Title: ISCU – Iron-sulfur cluster assembly enzyme, Gallus gallus

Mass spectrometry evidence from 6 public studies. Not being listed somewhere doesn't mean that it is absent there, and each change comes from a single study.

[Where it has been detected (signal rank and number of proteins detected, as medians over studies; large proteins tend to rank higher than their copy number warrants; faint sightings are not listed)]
* liver [rank 2600 of 5300 (1 study)]
* chondrogenic micromass culture [rank 2900 of 5900 (1 study)]
* DT40 cells [rank 2400 of 4100 (1 study)]
* bursa of Fabricius (Gallus gallus with Reticuloendotheliosis virus) [rank 2900 of 5600 (1 study)]
* brain [rank 3800 of 6300 (1 study)]

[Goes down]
* day 15 vs day 1 of chondrogenic culture [chondrogenic micromass cultures from chicken embryonic limb bud chondroprogenitor cells]: 4.1× (n=3)
* day 6 vs day 1 of chondrogenic culture [chondrogenic micromass cultures from chicken embryonic limb bud chondroprogenitor cells]: 7.7× (n=3)

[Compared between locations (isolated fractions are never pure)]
* migrasomes (trypsin) vs cell body [Gallus gallus embryo cells]: 2.2× higher (n=2)